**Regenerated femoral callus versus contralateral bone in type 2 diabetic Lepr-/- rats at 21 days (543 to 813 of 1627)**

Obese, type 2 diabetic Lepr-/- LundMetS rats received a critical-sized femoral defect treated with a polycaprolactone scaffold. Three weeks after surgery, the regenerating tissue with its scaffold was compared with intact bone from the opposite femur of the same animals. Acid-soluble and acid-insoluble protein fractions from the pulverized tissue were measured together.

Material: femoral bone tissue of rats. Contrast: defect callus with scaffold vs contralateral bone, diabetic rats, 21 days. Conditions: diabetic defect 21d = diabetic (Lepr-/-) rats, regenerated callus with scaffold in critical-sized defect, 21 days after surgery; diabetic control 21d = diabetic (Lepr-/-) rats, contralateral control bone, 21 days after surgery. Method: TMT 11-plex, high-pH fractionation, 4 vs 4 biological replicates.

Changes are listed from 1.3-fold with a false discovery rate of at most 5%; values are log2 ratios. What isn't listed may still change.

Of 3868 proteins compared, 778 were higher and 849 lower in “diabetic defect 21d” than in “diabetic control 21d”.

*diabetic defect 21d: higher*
Symbol	Description	Log2 fold change	q
Synpo2	Synaptopodin-2	+0.9	0.002
Cnbp	CCHC-type zinc finger, nucleic acid binding protein	+0.9	0.0002
Prg4	Proteoglycan 4	+0.9	0.003
Rps25	Small ribosomal subunit protein eS25	+0.9	0.0001
Rims1	Regulating synaptic membrane exocytosis protein 1	+0.9	0.04
Ndufa4	Cytochrome c oxidase subunit NDUFA4	+0.9	0.006
C3h9orf78	Similar to human chromosome 9 open reading frame 78	+0.9	0.006
Lmod3	Leiomodin-3	+0.9	0.006
Tubb6		+0.9	0.0002
Anxa5	Annexin A5	+0.9	0.0002
Ccdc12	Coiled-coil domain containing 12	+0.9	0.0001
Rpl6	Large ribosomal subunit protein eL6	+0.9	0.0003
Bola3	BolA-like protein 3	+0.9	0.0005
Ttc4	Tetratricopeptide repeat domain 4	+0.9	0.002
Des	Desmin	+0.9	0.003
Eef1a2	Elongation factor 1-alpha 2	+0.9	0.003
Ndufs5	NADH dehydrogenase [ubiquinone] iron-sulfur protein 5	+0.9	0.003
Rrbp1	Ribosome-binding protein 1	+0.9	0.0006
Max	Protein max	+0.9	0.0003
Cast	Calpastatin	+0.9	0.0001
Lsm14b	LSM family member 14B	+0.9	0.006
Wdr44	WD repeat-containing protein 44	+0.9	0.0008
Igg-2a	Ig gamma-2A chain C region	+0.9	0.0003
Ythdc2	3'-5' RNA helicase YTHDC2	+0.9	0.03
Mrpl30	Large ribosomal subunit protein uL30m	+0.9	0.002
Stac3	SH3 and cysteine-rich domain-containing protein 3	+0.9	0.002
Pdk4	[Pyruvate dehydrogenase (acetyl-transferring)] kinase isozyme 4, mitochondrial	+0.9	0.007
Smtnl1	Smoothelin-like 1	+0.9	0.007
Rps29	Small ribosomal subunit protein uS14	+0.9	0.0002
Pym1	PYM homolog 1, exon junction complex associated factor	+0.9	0.0005
Gaa	Lysosomal alpha-glucosidase	+0.9	0.002
F12	Coagulation factor XII	+0.9	9e-05
Ppp1r14a	Protein phosphatase 1 regulatory subunit 14A	+0.9	0.002
Cfl2	Cofilin 2	+0.9	0.005
Znf48	Zinc finger protein 48	+0.9	0.03
Pakap	Paralemmin A kinase anchor protein	+0.9	0.006
Dtna	Dystrobrevin beta	+0.9	0.02
Cttn	Src substrate cortactin	+0.9	0.0003
Hspb1	Heat shock protein beta-1	+0.9	0.003
Dab2	Disabled homolog 2	+0.9	7e-05
Apoa2	Apolipoprotein A-II	+0.9	0.0007
Szt2	SZT2 subunit of KICSTOR complex	+0.9	0.03
Rtn4	Reticulon-4	+0.9	0.002
Hrg	Histidine-rich glycoprotein	+0.9	0.0001
Map1	T-kininogen 1	+0.9	0.007
Q5RKH3	Uncharacterized protein KIAA1143 homolog	+0.9	0.002
Plcb4	1-phosphatidylinositol 4,5-bisphosphate phosphodiesterase beta-4	+0.9	0.001
Rpl19	Large ribosomal subunit protein eL19	+0.9	0.0002
Gpx7	Glutathione peroxidase	+0.9	0.0007
Idh2	Isocitrate dehydrogenase [NADP], mitochondrial	+0.9	0.007
Nedd8	Ubiquitin-like protein NEDD8	+0.9	0.0002
A0A8I6AA60		+0.8	0.0008
Rbfox1	RNA binding protein fox-1 homolog	+0.8	0.0003
Fbln1	Fibulin-1	+0.8	0.0007
Brd4	Bromodomain containing 4	+0.8	0.001
Bag2	BAG family molecular chaperone regulator 2	+0.8	0.001
Vdac1	Non-selective voltage-gated ion channel VDAC1	+0.8	0.005
Ctsk	Cathepsin K	+0.8	0.003
LOC685596	Cytochrome b-c1 complex subunit 7	+0.8	0.002
Ufm1	Ubiquitin-fold modifier 1	+0.8	0.0002
Itih1	Inter-alpha-trypsin inhibitor heavy chain H1	+0.8	0.001
Timm8b	Mitochondrial import inner membrane translocase subunit Tim8 B	+0.8	0.001
Srp14	Signal recognition particle 14 kDa protein	+0.8	0.002
Synpo2l	Synaptopodin 2-like	+0.8	0.002
Cfhr1	Complement factor H-related 1	+0.8	0.0003
Hp1bp3	Heterochromatin protein 1-binding protein 3	+0.8	0.0002
Timm10b	Mitochondrial import inner membrane translocase subunit Tim10 B	+0.8	0.0007
Rpl27a	Large ribosomal subunit protein uL15	+0.8	0.0002
Rpl32	Large ribosomal subunit protein eL32	+0.8	0.0008
Igfbp6	Insulin-like growth factor-binding protein 6	+0.8	0.0005
Mesd	LRP chaperone MESD	+0.8	0.0005
Zfand2b	AN1-type zinc finger protein 2B	+0.8	0.009
C1h11orf98	Similar to human chromosome 11 open reading frame 98	+0.8	0.005
P01836	Ig kappa chain C region, A allele	+0.8	0.0002
Cox6c2/Cox6c1	Cytochrome c oxidase subunit 6C-2	+0.8	0.001
Ccdc137	Coiled-coil domain containing 137	+0.8	0.02
Acp2	Lysosomal acid phosphatase	+0.8	0.002
Basp1	Brain acid soluble protein 1	+0.8	0.008
Mrpl42	Large ribosomal subunit protein mL42	+0.8	0.0005
ENSRNOG00000069088	Ig-like domain-containing protein	+0.8	0.006
Orm1	Alpha-1-acid glycoprotein	+0.8	0.01
Surf6	Surfeit 6	+0.8	0.0009
Ndufa2	NADH dehydrogenase [ubiquinone] 1 alpha subcomplex subunit 2	+0.8	0.006
Anxa4	Annexin A4	+0.8	0.0001
Sdc4	Syndecan-4	+0.8	0.02
Itih3	Inter-alpha-trypsin inhibitor heavy chain H3	+0.8	0.0005
Rpl27	Large ribosomal subunit protein eL27	+0.8	0.0003
Uchl1	Ubiquitin carboxyl-terminal hydrolase isozyme L1	+0.8	0.0002
Dynll2	Dynein light chain 2, cytoplasmic	+0.8	0.003
Snrnp27	U4/U6.U5 small nuclear ribonucleoprotein 27 kDa protein	+0.8	0.002
Nipsnap2	Glioblastoma amplified sequence	+0.8	0.004
Gapdh	Glyceraldehyde-3-phosphate dehydrogenase	+0.8	0.007
Atp5pd	ATP synthase peripheral stalk subunit d, mitochondrial	+0.8	0.004
Cpsf1	Cleavage and polyadenylation specific factor 1	+0.8	0.01
Zfand6	AN1-type zinc finger protein 6	+0.8	0.001
Atp6v1g1	V-type proton ATPase subunit G	+0.8	0.0007
Rbms1	RNA-binding motif, single-stranded-interacting protein 1	+0.8	0.0002
Maged2	Melanoma-associated antigen D1	+0.8	0.02
ENSRNOG00000070810	Ig-like domain-containing protein	+0.8	0.01
Triap1	TP53 regulated inhibitor of apoptosis 1	+0.8	0.02
Serpina3m	Serine protease inhibitor A3M	+0.8	0.001
Ndufs4	NADH dehydrogenase [ubiquinone] iron-sulfur protein 4, mitochondrial	+0.8	0.0008
Rpl34	Large ribosomal subunit protein eL34	+0.8	0.0008
Atp5f1d	ATP synthase F(1) complex subunit delta, mitochondrial	+0.8	0.003
Homer1	Homer protein homolog 1	+0.8	0.006
Rpl30l1	Large ribosomal subunit protein eL30	+0.8	0.004
Nexn	Nexilin	+0.8	0.0007
Chmp5	Charged multivesicular body protein 5	+0.8	0.002
Dagla	Diacylglycerol lipase-alpha	+0.8	0.001
Fkbp3	Peptidyl-prolyl cis-trans isomerase	+0.8	0.0003
Abi3bp	ABI family member 3 binding protein	+0.8	0.0003
Ndufa6	NADH dehydrogenase [ubiquinone] 1 alpha subcomplex subunit 6	+0.8	0.001
H1-4	Histone H1.4	+0.8	0.001
S100a4	Protein S100-A4	+0.8	0.004
Sdk1	Sidekick cell adhesion molecule 1	+0.8	0.002
Borcs5	BLOC-1-related complex subunit 5	+0.8	0.003
Azgp1	Zinc-alpha-2-glycoprotein	+0.8	0.0001
Cript	Cysteine-rich PDZ-binding protein	+0.8	0.006
Pin4	Peptidyl-prolyl cis-trans isomerase	+0.8	0.0007
Adssl1	Adenylosuccinate synthetase isozyme 1	+0.8	0.007
Cnpy3	Protein canopy homolog 3	+0.8	0.0003
ENSRNOG00000068796	Reduced expression 2 like 1	+0.8	0.02
Atp5mk	ATP synthase F(0) complex subunit k, mitochondrial	+0.8	0.004
Scgb2b2	Secretoglobin, family 2B, member 2	+0.8	0.03
Ldb3	LIM domain binding 3	+0.8	0.008
Fkbp1a	Peptidyl-prolyl cis-trans isomerase FKBP1A	+0.8	0.0008
Ociad1	OCIA domain-containing protein 1	+0.8	0.0002
Cst3	Cystatin-C	+0.8	0.0005
Vti1b	Vesicle transport through interaction with t-SNAREs homolog 1B	+0.8	0.005
Prrc2a	Protein PRRC2A	+0.8	0.007
Dnajc19	Mitochondrial import inner membrane translocase subunit TIM14	+0.8	0.01
Prkrip1	PRKR interacting protein 1	+0.8	0.001
Anxa2	Annexin A2	+0.7	0.0008
Atp5me	ATP synthase F(0) complex subunit e, mitochondrial	+0.7	0.0008
Rps6	Small ribosomal subunit protein eS6	+0.7	0.001
Chrdl1	Chordin-like protein 1	+0.7	0.04

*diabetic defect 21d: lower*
Symbol	Protein name	Log2 fold change	q
Ppp1cc	Serine/threonine-protein phosphatase PP1-gamma catalytic subunit	-0.8	0.0004
Dnph1	5-hydroxymethyl-dUMP N-hydrolase	-0.8	0.005
Rnase2	Pre-eosinophil-associated ribonuclease-2	-0.8	0.02
Ncf1	Neutrophil cytosolic factor 1	-0.8	0.0003
Prkag1	5'-AMP-activated protein kinase subunit gamma-1	-0.8	0.0002
Tmcc2	Transmembrane and coiled-coil domain family 2	-0.8	0.004
Prps1l3	Ribose-phosphate pyrophosphokinase 1	-0.8	0.0002
Vps39	VPS39 subunit of HOPS complex	-0.8	0.03
Mcpt8	Mast cell protease 8	-0.8	0.007
Chad	Chondroadherin	-0.8	0.002
Col24a1	Collagen type XXIV alpha 1 chain	-0.8	0.003
Serpinb1a	Leukocyte elastase inhibitor A	-0.8	0.001
Rraga/RragB	Ras-related GTP-binding protein A	-0.8	0.0005
Umps	Uridine 5'-monophosphate synthase	-0.8	0.0002
Ngp	Neutrophilic granule protein	-0.8	0.003
Spp2	Secreted phosphoprotein 24	-0.8	0.002
Nup205	Nucleoporin 205	-0.8	0.002
Gtpbp1	GTP-binding protein 1	-0.8	0.0001
Ppp6c	Serine/threonine-protein phosphatase 6 catalytic subunit	-0.8	0.0001
Ncf4	Neutrophil cytosol factor 4	-0.8	0.0001
Bin2	Bridging integrator 2	-0.8	0.0008
Stxbp2	Syntaxin-binding protein 2	-0.8	0.0005
Fkbp4	Peptidyl-prolyl cis-trans isomerase FKBP4	-0.8	0.0003
Capn1	Calpain-1 catalytic subunit	-0.8	0.0009
Wbp2	WW domain-binding protein 2	-0.8	0.0002
Spock2	SPARC/osteonectin, cwcv and kazal like domains proteoglycan 2	-0.8	0.005
Kazald1	Kazal-type serine peptidase inhibitor domain 1	-0.8	0.001
Blvra	Biliverdin reductase A	-0.8	0.0001
Rp2	Protein XRP2	-0.8	0.0004
Mgst3	Microsomal glutathione S-transferase 3	-0.8	0.02
Cab39	Calcium binding protein 39	-0.8	0.0003
Ssna1	SS nuclear autoantigen 1	-0.8	0.03
Col11a2	Collagen type XI alpha 2 chain	-0.8	0.005
Naa15	N(alpha)-acetyltransferase 15, NatA auxiliary subunit	-0.8	0.0005
Ruvbl2	RuvB-like helicase	-0.8	0.0004
Atp2a2	Sarcoplasmic/endoplasmic reticulum calcium ATPase 2	-0.8	0.005
Lrg1	Leucine-rich alpha-2-glycoprotein 1	-0.8	0.003
Xpnpep1	Xaa-Pro aminopeptidase 1	-0.7	0.0001
Prkca	Protein kinase C alpha type	-0.7	0.002
Usp7	Ubiquitin carboxyl-terminal hydrolase 7	-0.7	0.0008
App	Amyloid-beta precursor protein	-0.7	0.001
Lcp1	Lymphocyte cytosolic protein 1	-0.7	0.0002
Sun2	Sad1 and UNC84 domain containing 2	-0.7	0.0002
Ppp1r21	Protein phosphatase 1 regulatory subunit 21	-0.7	0.04
Angptl7	Angiopoietin like 7	-0.7	0.02
Blmh	Bleomycin hydrolase	-0.7	0.0003
Ogt	UDP-N-acetylglucosamine--peptide N-acetylglucosaminyltransferase 110 kDa subunit	-0.7	0.0002
Lars1	leucine--tRNA ligase	-0.7	0.0005
LOC100912012		-0.7	0.002
Ssrp1	FACT complex subunit SSRP1	-0.7	0.003
Ywhaq	14-3-3 protein theta	-0.7	0.0002
Rangap1	RAN GTPase activating protein 1	-0.7	0.0002
Hk3	Hexokinase-3	-0.7	0.0003
Tkt	Transketolase	-0.7	0.0004
Ggh	Gamma-glutamyl hydrolase	-0.7	0.002
Uchl5	Ubiquitin carboxyl-terminal hydrolase	-0.7	0.0002
Pygl	Glycogen phosphorylase, liver form	-0.7	0.0008
Exoc8	Exocyst complex component 8	-0.7	0.006
Rnaset2	Ribonuclease T2	-0.7	0.0006
Crym	Ketimine reductase mu-crystallin	-0.7	0.009
Lig1	DNA ligase 1	-0.7	0.03
Elp1	Elongator complex protein 1	-0.7	0.002
Sin3a	Paired amphipathic helix protein Sin3a	-0.7	0.01
Pklr	Pyruvate kinase PKLR	-0.7	0.005
Magoh	Protein mago nashi homolog	-0.7	0.003
Tnpo1	Transportin 1	-0.7	0.0001
Gart	Trifunctional purine biosynthetic protein adenosine-3	-0.7	0.0004
Cpe	Carboxypeptidase E	-0.7	0.002
Armt1	Damage-control phosphatase ARMT1	-0.7	0.002
Rbm19	RNA binding motif protein 19	-0.7	0.03
Pam	Peptidylglycine alpha-amidating monooxygenase	-0.7	0.0003
Slc4a1	Band 3 anion transport protein	-0.7	0.0001
Matn3	Matrilin 3	-0.7	0.006
Psmg1	Proteasome assembly chaperone 1	-0.7	0.002
Iqgap2	IQ motif containing GTPase activating protein 2	-0.7	0.0005
Sqor	Sulfide:quinone oxidoreductase, mitochondrial	-0.7	0.0002
Psmd13	26S proteasome non-ATPase regulatory subunit 13	-0.7	0.0003
Piezo2	Piezo-type mechanosensitive ion channel component	-0.7	0.007
Lrrc40	Leucine rich repeat containing 40	-0.7	0.006
Psmd5	26S proteasome non-ATPase regulatory subunit 5	-0.7	0.0006
Dhx15	RNA helicase	-0.7	0.0005
Micu2	Mitochondrial calcium uptake 2	-0.7	0.007
F9	Coagulation factor IX	-0.7	0.008
Clasp1	Cytoplasmic linker associated protein 1	-0.7	0.002
A0A0G2K9T9		-0.7	0.004
Rbbp4		-0.7	0.0005
Eif3c	Eukaryotic translation initiation factor 3 subunit C	-0.7	0.0006
Babam2	BRISC and BRCA1-A complex member 2	-0.7	0.003
Itga1	Integrin alpha-1	-0.7	0.0004
Pold1	DNA polymerase delta catalytic subunit	-0.7	0.009
Pdcd4	Programmed cell death protein 4	-0.7	0.0002
Syk	Tyrosine-protein kinase SYK	-0.7	0.001
Rcc2	Protein RCC2	-0.7	0.001
Fcn1	Ficolin-1	-0.7	0.0002
Mme	Neprilysin	-0.7	0.01
Tmem30a	Cell cycle control protein 50A	-0.7	0.04
Fyb1	FYN-binding protein 1	-0.7	0.006
C1qtnf5	Complement C1q tumor necrosis factor-related protein 5	-0.7	0.01
Ppip5k2	Inositol hexakisphosphate and diphosphoinositol-pentakisphosphate kinase	-0.7	0.0009
Psmd8	26S proteasome non-ATPase regulatory subunit 8	-0.7	0.0004
Nudt5	ADP-sugar pyrophosphatase	-0.7	0.0004
Nasp	Nuclear autoantigenic sperm protein	-0.7	0.0005
Bzw1	eIF5-mimic protein 2	-0.7	0.0006
Ranbp2	E3 SUMO-protein ligase RanBP2	-0.7	0.0002
Dcxr	L-xylulose reductase	-0.7	0.008
Ckap5	Cytoskeleton-associated protein 5	-0.7	0.0004
Psmf1	Proteasome inhibitor PI31 subunit	-0.7	0.0005
Itgb2	Integrin beta	-0.7	0.0004
Zmpste24	CAAX prenyl protease	-0.7	0.01
Bcl2l13	Bcl2-like 13	-0.7	0.0003
Cpsf2	Cleavage and polyadenylation specificity factor subunit 2	-0.7	0.04
Mgll	Monoglyceride lipase	-0.7	0.001
Ppp2r5b	Serine/threonine-protein phosphatase 2A 56 kDa regulatory subunit beta isoform	-0.7	0.002
Flii	FLII, actin remodeling protein	-0.7	0.001
Gda	Guanine deaminase	-0.7	0.004
Aars1	Alanine--tRNA ligase, cytoplasmic	-0.7	0.0004
F2	Prothrombin	-0.7	0.008
Itgb5	Integrin beta	-0.7	0.006
Aldh16a1	Aldehyde dehydrogenase family 16 member A1	-0.7	0.0002
Ube2o	(E3-independent) E2 ubiquitin-conjugating enzyme	-0.7	0.0005
Arnt/Arnt2	Aryl hydrocarbon receptor nuclear translocator	-0.7	0.02
O55006	Protein RoBo-1	-0.7	0.009
Ddb1	DNA damage-binding protein 1	-0.7	0.0005
Eif2ak3	Eukaryotic translation initiation factor 2-alpha kinase 3	-0.7	0.0008
Cyfip2	Cytoplasmic FMR1-interacting protein	-0.7	0.0005
Spc24	Kinetochore protein Spc24	-0.7	0.008
Snrnp200	U5 small nuclear ribonucleoprotein 200 kDa helicase	-0.7	0.0007
Eed	Embryonic ectoderm development	-0.7	0.01
Psmd12	Proteasome 26S subunit, non-ATPase 12	-0.7	0.0002
Impdh2	Inosine-5'-monophosphate dehydrogenase 2	-0.7	0.0007
Ralb	Ras-related protein Ral-B	-0.7	0.002
Thoc5	THO complex subunit 5 homolog	-0.7	0.04
Apcs	Serum amyloid P-component	-0.7	0.02
Ptpn6	Tyrosine-protein phosphatase non-receptor type 6	-0.7	0.0008
Lemd3	Inner nuclear membrane protein Man1	-0.7	0.006